SAG S-arrestin in Bos taurus

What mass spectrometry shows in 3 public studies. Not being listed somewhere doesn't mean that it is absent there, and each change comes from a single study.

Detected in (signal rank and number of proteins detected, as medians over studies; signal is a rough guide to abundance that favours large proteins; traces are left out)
vitreous humor  no. 68 of 1200 (1 study)

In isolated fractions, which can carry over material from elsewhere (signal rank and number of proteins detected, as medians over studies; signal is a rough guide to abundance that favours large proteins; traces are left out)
rod outer segments, membranes  no. 8 of 2900 (1 study)
vitreous humor, extracellular vesicles  no. 25 of 970 (1 study)
retinal rod outer segment discs, membranes  no. 16 of 380 (1 study)
retinal rod outer segment discs, soluble fraction  no. 25 of 140 (1 study)